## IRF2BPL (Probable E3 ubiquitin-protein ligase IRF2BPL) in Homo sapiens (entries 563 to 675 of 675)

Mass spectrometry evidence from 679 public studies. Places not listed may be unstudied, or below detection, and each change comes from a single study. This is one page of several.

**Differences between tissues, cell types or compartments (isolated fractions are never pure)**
- hSYN1::dTomato+ neurons vs SOX2::EGFP+ progenitors at day 60, in Homo sapiens: 1.6x higher (n=3)
- ductal organoids vs exocrine tissue, in Homo sapiens: 8.7x lower (n=2)
- RKO cells vs iPSCs, in Homo sapiens: 1.3x lower (n=3)
- SCC-25 cells vs HSC-6 cells, in Homo sapiens: 2.3x lower (n=3)
- fibroblast-like synoviocytes vs mesenchymal stromal cells, in Homo sapiens: 2.2x higher (n=5)

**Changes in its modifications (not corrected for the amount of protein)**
- K458 acetylation (Q9H1B7): HDAC3 knockout with catalytically inactive HDAC3 vs wild type, in human HAP1 cells: 1.6x higher (n=3)
- S215 phosphorylation (Q9H1B7): RICTOR shRNA vs scrambled shRNA, both not irradiated, in human ACHN kidney cancer cells with RICTOR shRNA vs human ACHN kidney cancer cells with scrambled shRNA: 4x lower (n=4)
- S215 phosphorylation (Q9H1B7): monkeypox virus infection (24 h) vs mock, in human foreskin fibroblast HFF-1 cells: 1.9x lower (n=5)
- S215 phosphorylation (Q9H1B7): cisplatin for 24 h vs untreated, V5 control cells, in human OVCAR5 ovarian cancer cells: 2.9x higher (n=4)
- S215 phosphorylation (Q9H1B7): cisplatin for 24 h vs untreated, V5-CT45 cells, in human OVCAR5 ovarian cancer cells: 3.5x higher (n=4)
- S215 phosphorylation (Q9H1B7): copanlisib plus subasumstat (24 h) vs vehicle control (24 h), in human pancreatic ductal adenocarcinoma cells: 1.5x higher (n=3)
- S215 phosphorylation (Q9H1B7): 2 µM rosiglitazone vs solvent control, in differentiated human SGBS adipocytes at day 12: 7.1x higher (n=4)
- S215 phosphorylation (Q9H1B7): differentiated adipocytes (solvent) vs preadipocytes, in differentiated human SGBS adipocytes at day 12 vs human SGBS preadipocytes: 7x lower (n=4)
- S215 phosphorylation (Q9H1B7): SCF (30 min) vs untreated, in human skin-derived mast cells cultured from skin: 1.6x lower (n=3)
- S215 phosphorylation (Q9H1B7): SCF (30 min) vs untreated, in human skin-derived mast cells cultured from foreskin tissue: 1.6x lower (n=3)
- S215 phosphorylation (Q9H1B7): 4 days vs 0 min of differentiation, in human pluripotent stem cells differentiating into cerebral organoids: 1.4x lower (n=4)
- S215 phosphorylation (Q9H1B7): hypoxia and glucose deprivation vs normoxia and glucose-replete, in human T24 bladder cancer cells: 2.5x lower (n=3)
- S334 phosphorylation (Q9H1B7): 30 min anti-IgM stimulation vs unstimulated, both with DMSO solvent, in human BL-2 Burkitt lymphoma cells: 2x higher (n=2)
- S334 phosphorylation (Q9H1B7): monkeypox virus infection (24 h) vs mock, in human foreskin fibroblast HFF-1 cells: 2.5x lower (n=5)
- S334 phosphorylation (Q9H1B7): cisplatin for 24 h vs untreated, V5-CT45 cells, in human OVCAR5 ovarian cancer cells: quantified only in CT45 cisplatin 24h (n=4)
- S334 phosphorylation (Q9H1B7): vvDD-IL2 vaccinia virus infection vs mock, in human PANC-1 pancreatic carcinoma cells: 1.3x lower (n=4)
- S334 phosphorylation (Q9H1B7): okadaic acid vs untreated, in human retinal pigment epithelial cells: 2.2x higher (n=3)
- S334 phosphorylation (Q9H1B7): DYRK1B-SFB overexpression (doxycycline, 36 h) vs DYRK1B control line, in human RPE1 epithelial cells: 2.1x higher (n=2)
- S334 phosphorylation (Q9H1B7): DYRK1A(WT)-SFB overexpression vs parental, in human RPE-1 retinal pigment epithelial cells: 1.7x higher (n=4)
- S334 phosphorylation (Q9H1B7): kinase-dead DYRK1A(K188R)-SFB vs wild-type DYRK1A-SFB overexpression, in human RPE-1 retinal pigment epithelial cells: 2.2x lower (n=4)
- S334 phosphorylation (Q9H1B7): 4 days vs 0 min of differentiation, in human pluripotent stem cells differentiating into cerebral organoids: 1.6x lower (n=4)
- S334 phosphorylation (Q9H1B7): hypoxia and glucose deprivation vs normoxia and glucose-replete, in human T24 bladder cancer cells: 1.9x lower (n=3)
- S337 phosphorylation (Q9H1B7): Prostetin (250 nM, 1 h) vs DMSO, both stimulated with bFGF, in human D425 medulloblastoma cells: 2.5x higher (n=3)
- S337 phosphorylation (Q9H1B7): monkeypox virus infection (24 h) vs mock, in human foreskin fibroblast HFF-1 cells: 2.4x lower (n=5)
- S337 phosphorylation (Q9H1B7): copanlisib plus subasumstat (24 h) vs vehicle control (24 h), in human pancreatic ductal adenocarcinoma cells: 1.7x higher (n=3)
- S519 phosphorylation (Q9H1B7): 10% serum (10 min) vs untreated, in human cardiac myocytes (HCM) in culture: 5.1x lower (n=4)
- S519 phosphorylation (Q9H1B7): kinase-dead DYRK1A(K188R)-SFB vs wild-type DYRK1A-SFB overexpression, in human RPE-1 retinal pigment epithelial cells: 1.3x lower (n=4)
- S540 phosphorylation (Q9H1B7): USP7 inhibitor (2 h) vs untreated, in human retinal pigment epithelial cells: 2.2x higher (n=3)
- S540 phosphorylation (Q9H1B7): USP7 inhibitor (4 h) vs untreated, in human retinal pigment epithelial cells: 3.4x higher (n=2)
- S540 phosphorylation (Q9H1B7): okadaic acid vs untreated, in human retinal pigment epithelial cells: 4.5x higher (n=3)
- S547 phosphorylation (Q9H1B7): RICTOR shRNA vs scrambled shRNA, both not irradiated, in human ACHN kidney cancer cells with RICTOR shRNA vs human ACHN kidney cancer cells with scrambled shRNA: 2.8x lower (n=4)
- S547 phosphorylation (Q9H1B7): RICTOR shRNA vs scrambled shRNA, both after ionizing irradiation, in human ACHN kidney cancer cells with RICTOR shRNA vs human ACHN kidney cancer cells with scrambled shRNA: 2.5x lower (n=4)
- S547 phosphorylation (Q9H1B7): cardiac progenitor cell EVs (30 min) vs PBS, in human HMEC-1 microvascular endothelial cells: 1.7x higher (n=3)
- S547 phosphorylation (Q9H1B7): calcium ionophore-derived EVs (30 min) vs PBS, in human HMEC-1 microvascular endothelial cells: 2.2x lower (n=3)
- S547 phosphorylation (Q9H1B7): okadaic acid vs untreated, in human retinal pigment epithelial cells: 1.4x lower (n=3)
- S547 phosphorylation (Q9H1B7): kinase-dead DYRK1A(K188R)-SFB vs wild-type DYRK1A-SFB overexpression, in human RPE-1 retinal pigment epithelial cells: 1.6x lower (n=4)
- S547 phosphorylation (Q9H1B7): 2 µM rosiglitazone vs solvent control, in differentiated human SGBS adipocytes at day 12: 2.5x higher (n=4)
- S547 phosphorylation (Q9H1B7): differentiated adipocytes (solvent) vs preadipocytes, in differentiated human SGBS adipocytes at day 12 vs human SGBS preadipocytes: 1.9x lower (n=4)
- S547 phosphorylation (Q9H1B7): 4 days vs 0 min of differentiation, in human pluripotent stem cells differentiating into cerebral organoids: 2x lower (n=4)
- S547 phosphorylation (Q9H1B7): 10 µM ALGERNON (72 h) vs untreated, in human U251 glioblastoma cells: 1.8x higher (n=4)
- S622 phosphorylation (Q9H1B7): vvDD-IL2 vaccinia virus infection vs mock, in human PANC-1 pancreatic carcinoma cells: 1.7x lower (n=4)
- S639 phosphorylation (Q9H1B7): 10% serum (10 min) vs untreated, in human cardiac myocytes (HCM) in culture: 1.6x lower (n=4)
- S639 phosphorylation (Q9H1B7): 2 µM rosiglitazone vs solvent control, in differentiated human SGBS adipocytes at day 12: quantified only in rosiglitazone (n=4)
- S639 phosphorylation (Q9H1B7): 4 days vs 0 min of differentiation, in human pluripotent stem cells differentiating into cerebral organoids: 1.5x lower (n=4)
- S657 phosphorylation (Q9H1B7): CT45 siRNA vs control siRNA, untreated, in human 59M ovarian cancer cells: 2x higher (n=4)
- S657 phosphorylation (Q9H1B7): CT45 siRNA vs control siRNA, carboplatin, in human 59M ovarian cancer cells: 2x higher (n=4)
- S657 phosphorylation (Q9H1B7): SARS-CoV-2 infection (24 h) vs mock, in human A549-ACE2 cells: 1.7x higher (n=3)
- S657 phosphorylation (Q9H1B7): Salmonella infection (30 min) vs uninfected, in human HCT116 cells: 2.3x higher (n=3)
- S657 phosphorylation (Q9H1B7): Salmonella infection for 2 h vs 30 min, in human HCT116 cells: 2.3x lower (n=3)
- S657 phosphorylation (Q9H1B7): activation for 15 min vs unstimulated, in human Jurkat T cells: 1.7x higher (n=3)
- S657 phosphorylation (Q9H1B7): FGF4 (1 h) vs untreated, in human MCF-7 breast cancer cells: 2x higher (n=3)
- S657 phosphorylation (Q9H1B7): DYRK1A(WT)-SFB overexpression vs parental, in human RPE-1 retinal pigment epithelial cells: 1.6x lower (n=4)
- S657 phosphorylation (Q9H1B7): kinase-dead DYRK1A(K188R)-SFB vs wild-type DYRK1A-SFB overexpression, in human RPE-1 retinal pigment epithelial cells: 1.3x higher (n=4)
- S657 phosphorylation (Q9H1B7): 2 µM rosiglitazone vs solvent control, in differentiated human SGBS adipocytes at day 12: 2.6x higher (n=4)
- S657 phosphorylation (Q9H1B7): differentiated adipocytes (solvent) vs preadipocytes, in differentiated human SGBS adipocytes at day 12 vs human SGBS preadipocytes: 6x lower (n=4)
- S657 phosphorylation (Q9H1B7): SCF (8 min) vs untreated, in human skin-derived mast cells cultured from skin: 3.2x higher (n=3)
- S657 phosphorylation (Q9H1B7): SCF (30 min) vs untreated, in human skin-derived mast cells cultured from skin: 2.1x higher (n=3)
- S657 phosphorylation (Q9H1B7): SCF (8 min) vs untreated, in human skin-derived mast cells cultured from foreskin tissue: 3.2x higher (n=3)
- S657 phosphorylation (Q9H1B7): SCF (30 min) vs untreated, in human skin-derived mast cells cultured from foreskin tissue: 2.1x higher (n=3)
- S657 phosphorylation (Q9H1B7): 10 µM L41 (72 h) vs untreated, in human U251 glioblastoma cells: 1.7x higher (n=4)
- S657 phosphorylation (Q9H1B7): 10 µM ALGERNON (72 h) vs untreated, in human U251 glioblastoma cells: 2.1x higher (n=4)
- S657 phosphorylation (Q9H1B7): SP600125 (10 µM, 48 h) vs DMSO, in human U2OS cells: 1.4x lower (n=3)
- S658 phosphorylation (Q9H1B7): FGF4 (1 h) vs untreated, in human MCF-7 breast cancer cells: 2.3x higher (n=3)
- S658 phosphorylation (Q9H1B7): kinase-dead DYRK1A(K188R)-SFB vs wild-type DYRK1A-SFB overexpression, in human RPE-1 retinal pigment epithelial cells: 1.5x lower (n=4)
- S659 phosphorylation (Q9H1B7): CT45 siRNA vs control siRNA, untreated, in human 59M ovarian cancer cells: 1.5x higher (n=4)
- S659 phosphorylation (Q9H1B7): RICTOR shRNA vs scrambled shRNA, both not irradiated, in human ACHN kidney cancer cells with RICTOR shRNA vs human ACHN kidney cancer cells with scrambled shRNA: 2.3x lower (n=4)
- S659 phosphorylation (Q9H1B7): 30 min anti-IgM stimulation vs unstimulated, both with DMSO solvent, in human BL-2 Burkitt lymphoma cells: 1.6x lower (n=2)
- S659 phosphorylation (Q9H1B7): 10% serum (10 min) vs untreated, in human cardiac myocytes (HCM) in culture: 3.2x lower (n=4)
- S659 phosphorylation (Q9H1B7): MRTX1257 (24 h) vs DMSO, in human NCI-H358 lung cancer cells: 1.8x higher (n=4)
- S659 phosphorylation (Q9H1B7): Salmonella infection (30 min) vs uninfected, in human HCT116 cells: 3.3x lower (n=3)
- S659 phosphorylation (Q9H1B7): Salmonella infection (2 h) vs uninfected, in human HCT116 cells: 2.6x lower (n=3)
- S659 phosphorylation (Q9H1B7): 500 nM HSND80 (4 h) vs DMSO, in human MDA-MB-231 breast cancer cells: 3.7x higher (n=4)
- S659 phosphorylation (Q9H1B7): cisplatin for 24 h vs untreated, V5 control cells, in human OVCAR5 ovarian cancer cells: 2.4x higher (n=4)
- S659 phosphorylation (Q9H1B7): cisplatin for 24 h vs untreated, V5-CT45 cells, in human OVCAR5 ovarian cancer cells: 1.7x higher (n=4)
- S659 phosphorylation (Q9H1B7): 2 µM rosiglitazone vs solvent control, in differentiated human SGBS adipocytes at day 12: 2.5x higher (n=4)
- S659 phosphorylation (Q9H1B7): differentiated adipocytes (solvent) vs preadipocytes, in differentiated human SGBS adipocytes at day 12 vs human SGBS preadipocytes: 2.1x lower (n=4)
- S659 phosphorylation (Q9H1B7): 1 day vs 0 min of differentiation, in human pluripotent stem cells differentiating into cerebral organoids: 1.3x lower (n=4)
- S659 phosphorylation (Q9H1B7): 4 days vs 0 min of differentiation, in human pluripotent stem cells differentiating into cerebral organoids: 1.5x lower (n=4)
- S659 phosphorylation (Q9H1B7): MRTX1257 (24 h) vs DMSO, in human SW837 colorectal cancer cells: 1.3x higher (n=4)
- S659 phosphorylation (Q9H1B7): 10 µM L41 (72 h) vs untreated, in human U251 glioblastoma cells: 1.5x higher (n=4)
- S659 phosphorylation (Q9H1B7): 10 µM ALGERNON (72 h) vs untreated, in human U251 glioblastoma cells: 1.7x higher (n=4)
- S662 phosphorylation (Q9H1B7): CT45 siRNA vs control siRNA, untreated, in human 59M ovarian cancer cells: 1.7x higher (n=4)
- S662 phosphorylation (Q9H1B7): CT45 siRNA vs control siRNA, carboplatin, in human 59M ovarian cancer cells: 1.7x higher (n=4)
- S662 phosphorylation (Q9H1B7): RICTOR shRNA vs scrambled shRNA, both not irradiated, in human ACHN kidney cancer cells with RICTOR shRNA vs human ACHN kidney cancer cells with scrambled shRNA: 3.3x lower (n=4)
- S662 phosphorylation (Q9H1B7): orthochromatic stage vs polychromatophilic stage, in FACS-sorted erythroid cells from in vitro differentiation of human CD34+ hematopoietic stem and progenitor cells: 2.3x lower (n=4)
- S662 phosphorylation (Q9H1B7): 2 µM rosiglitazone vs solvent control, in differentiated human SGBS adipocytes at day 12: 2.6x higher (n=4)
- S662 phosphorylation (Q9H1B7): 4 days vs 0 min of differentiation, in human pluripotent stem cells differentiating into cerebral organoids: 1.4x lower (n=4)
- S662 phosphorylation (Q9H1B7): 10 µM L41 (72 h) vs untreated, in human U251 glioblastoma cells: 1.6x higher (n=4)
- S662 phosphorylation (Q9H1B7): 10 µM ALGERNON (72 h) vs untreated, in human U251 glioblastoma cells: 1.8x higher (n=4)
- S69 phosphorylation (Q9H1B7): vincristine vs untreated, in human BE(2)-C MYCN-amplified neuroblastoma cells: 2x higher (n=3)
- S69 phosphorylation (Q9H1B7): 30 min anti-IgM stimulation vs unstimulated, both with DMSO solvent, in human BL-2 Burkitt lymphoma cells: 1.4x higher (n=2)
- S69 phosphorylation (Q9H1B7): 10% serum (10 min) vs untreated, in human cardiac myocytes (HCM) in culture: 2.1x higher (n=4)
- S69 phosphorylation (Q9H1B7): 10% serum (10 min) vs untreated, in human DLD-1 cells: 2x higher (n=4)
- S69 phosphorylation (Q9H1B7): 10% serum (10 min) vs untreated, in human ML-1 cells: 1.7x higher (n=4)
- S69 phosphorylation (Q9H1B7): cisplatin for 24 h vs untreated, V5 control cells, in human OVCAR5 ovarian cancer cells: 1.8x higher (n=4)
- S69 phosphorylation (Q9H1B7): DYRK1A(WT)-SFB overexpression vs parental, in human RPE-1 retinal pigment epithelial cells: 1.6x lower (n=4)
- S69 phosphorylation (Q9H1B7): kinase-dead DYRK1A(K188R)-SFB vs wild-type DYRK1A-SFB overexpression, in human RPE-1 retinal pigment epithelial cells: 1.3x higher (n=4)
- S69 phosphorylation (Q9H1B7): 2 µM rosiglitazone vs solvent control, in differentiated human SGBS adipocytes at day 12: 6.8x higher (n=4)
- S69 phosphorylation (Q9H1B7): differentiated adipocytes (solvent) vs preadipocytes, in differentiated human SGBS adipocytes at day 12 vs human SGBS preadipocytes: 4.8x lower (n=4)
- S69 phosphorylation (Q9H1B7): SCF (8 min) vs untreated, in human skin-derived mast cells cultured from skin: 4x higher (n=3)
- S69 phosphorylation (Q9H1B7): SCF (30 min) vs untreated, in human skin-derived mast cells cultured from skin: 4x higher (n=3)
- S69 phosphorylation (Q9H1B7): SCF (8 min) vs untreated, in human skin-derived mast cells cultured from foreskin tissue: 4x higher (n=3)
- S69 phosphorylation (Q9H1B7): SCF (30 min) vs untreated, in human skin-derived mast cells cultured from foreskin tissue: 4x higher (n=3)
- S69 phosphorylation (Q9H1B7): 8 days vs 0 min of differentiation, in human pluripotent stem cells differentiating into cerebral organoids: 1.6x lower (n=4)
- S69 phosphorylation (Q9H1B7): 10 µM ALGERNON (72 h) vs untreated, in human U251 glioblastoma cells: 1.9x higher (n=4)
- T286 phosphorylation (Q9H1B7): 10% serum (10 min) vs untreated, in human cardiac myocytes (HCM) in culture: 1.8x lower (n=4)
- T286 phosphorylation (Q9H1B7): 10% serum (10 min) vs untreated, in human HaCaT cells: 13x higher (n=4)
- T524 phosphorylation (Q9H1B7): 10% serum (10 min) vs untreated, in human cardiac myocytes (HCM) in culture: 1.6x lower (n=4)